== srlf-7 (SXP/RAL-2 family protein Ani s 5-like cation-binding domain-containing protein), Caenorhabditis elegans [Q18577] ==

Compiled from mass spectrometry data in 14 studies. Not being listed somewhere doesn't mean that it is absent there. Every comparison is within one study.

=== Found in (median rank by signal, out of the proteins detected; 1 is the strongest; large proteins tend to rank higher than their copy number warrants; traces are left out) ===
- whole organism	rank 290 of 4300 (4 studies, 41 to 800)
- whole worm	rank 390 of 1400 (1 study)
- whole body	rank 730 of 1200 (5 studies, 360 to 2400)
- whole animal	rank 1800 of 4700 (2 studies, 1700 to 1900)
- intestine	rank 1400 of 2200 (1 study)

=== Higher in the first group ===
- day 6 vs day 0, wild type [insoluble protein aggregates from Caenorhabditis elegans]: 27× (n=3)

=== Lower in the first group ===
- rpn-6 RNAi vs empty vector RNAi [whole day 5 adult Caenorhabditis elegans worms]: 1.8× (n=3)